Rattus norvegicus Dynamin-1 (Dnm1)

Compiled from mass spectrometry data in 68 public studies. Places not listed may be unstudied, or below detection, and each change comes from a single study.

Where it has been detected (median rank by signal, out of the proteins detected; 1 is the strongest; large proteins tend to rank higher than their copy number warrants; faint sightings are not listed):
- visual cortex | rank 11 of 1900 (1 study)
- medial prefrontal cortex | rank 19 of 4500 (1 study)
- lateral septum | rank 20 of 3800 (1 study)
- hippocampus | rank 25 of 4000 (11 studies, middle half 22 to 39)
- neocortex | rank 27 of 3300 (1 study)
- medial amygdala | rank 34 of 4500 (1 study)
- frontal cortex | rank 40 of 5800 (2 studies, 22 to 59)
- cerebellum molecular layer | rank 45 of 5100 (1 study)
- cerebellar white matter | rank 64 of 4900 (1 study)
- nucleus accumbens | rank 110 of 5900 (2 studies, 35 to 180)
- brain | rank 81 of 3300 (8 studies, middle half 65 to 130)
- cerebral cortex | rank 100 of 3900 (1 study)
- spinal dorsal horn | rank 77 of 1700 (1 study)
- trigeminal ganglion | rank 140 of 4800 (1 study)
- cortical neurons | rank 140 of 4700 (1 study)
- neurointermediate lobe of pituitary | rank 180 of 7400 (2 studies, 160 to 210)
- spinal cord | rank 230 of 5500 (4 studies, 110 to 310)
- skeletal muscle | rank 310 of 3400 (1 study)
- retina | rank 160 of 690 (1 study)
- cochlea | rank 340 of 2000 (1 study)
- cultured neuronal cells | rank 670 of 6300 (1 study)
- INS-1E cells | rank 970 of 10000 (1 study)
- PC12 cells | rank 790 of 3600 (3 studies, 150 to 1500)
- RCS cells | rank 960 of 3400 (1 study)
- kidney | rank 1100 of 2600 (2 studies)
- biotube graft | rank 980 of 1600 (1 study)
- C6 cells | rank 920 of 1300 (1 study)
- bone marrow mesenchymal stromal cells | rank 2500 of 7300 (1 study)
- lung | rank 2500 of 7600 (2 studies, 1600 to 3400)
- testis | rank 1600 of 3100 (3 studies, 780 to 1700)
- primitive heart tube | rank 2700 of 7100 (1 study)
- spermatids | rank 2100 of 4200 (1 study)
- heart | rank 2900 of 6400 (3 studies, 2500 to 4300)
- spermatocytes | rank 2500 of 4300 (1 study)
- heart primordium | rank 3200 of 7200 (1 study)
- Sertoli cells | rank 2800 of 4400 (1 study)
- left atrium | rank 3500 of 5600 (1 study)
- right atrium | rank 3700 of 5700 (1 study)

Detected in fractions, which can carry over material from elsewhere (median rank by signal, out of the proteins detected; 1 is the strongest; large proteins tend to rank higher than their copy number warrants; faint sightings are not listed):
- prefrontal cortex, non-synaptic mitochondria | rank 3 of 960 (1 study)
- prefrontal cortex, synaptosol | rank 5 of 850 (1 study)
- hippocampus, synaptoneurosomes | rank 12 of 3800 (1 study)
- prefrontal cortex, synaptosomes | rank 12 of 1800 (1 study)
- frontal cortex, synaptosomes | rank 26 of 6700 (1 study)
- cultured neurons, membranes | rank 16 of 2300 (1 study)
- prefrontal cortex, cytosol | rank 12 of 1200 (2 studies, 11 to 12)
- hippocampus, synaptosomes | rank 17 of 2100 (1 study)
- striatum, membranes | rank 36 of 2400 (1 study)
- brain, synaptic vesicles | rank 86 of 2300 (2 studies, 86 to 87)
- INS-1E cells, cytoplasm | rank 480 of 6800 (1 study)
- PC12 cells, culture medium | rank 270 of 1600 (2 studies, 220 to 320)
- cultured neuronal cells, culture medium | rank 660 of 2900 (1 study)

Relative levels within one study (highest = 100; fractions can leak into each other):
- brain 100, kidney 5, testis 4, skeletal muscle 2, down to lung 1
- skeletal muscle 100, testis 13, lung 12, kidney 1
- brain 100, testis 10, kidney 7, liver 6
- fractions of INS-1E cells: cytoplasm 100, whole 33, membranes 6, nucleus 6

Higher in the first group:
- membrane-enriched fraction of rat L6 myoblast cell line differentiated into myotubes; 3 days of differentiation vs undifferentiated myoblasts: 1.6-fold (n=3)
- membrane-enriched fraction of rat L6 myoblast cell line differentiated into myotubes; 7-day myotubes vs undifferentiated myoblasts: 2.2-fold (n=3)
- neonatal rat ventricular myocytes in culture; Tbx18 transduction vs GFP transduction: 1.7-fold (n=5)

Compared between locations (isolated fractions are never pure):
- Rattus norvegicus; brain vs liver: 16-fold higher (n=3)
- Rattus norvegicus INS-1E cells; cytoplasm vs total lysate: 2.2-fold higher (n=3)
- Rattus norvegicus INS-1E cells; membrane fraction vs total lysate: 6.4-fold lower (n=3)
- Rattus norvegicus INS-1E cells; nucleus vs total lysate: 6-fold lower (n=3)
- heart tissue of rats; left atrium vs left ventricle: 2.9-fold higher (n=3)
- Rattus norvegicus; liver vs brain: 14-fold lower (n=8, technical repeats)
- Rattus norvegicus; lung vs kidney: 10-fold higher (n=4)
- Rattus norvegicus; leg muscle vs kidney: 98-fold higher (n=4)
- Rattus norvegicus; testis vs kidney: 12-fold higher (n=4)

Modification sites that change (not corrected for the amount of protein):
- S777 phosphorylation (P21575): differentiated rat L6 myotubes; hyperosmotic stress vs untreated: 7.6-fold lower (n=3)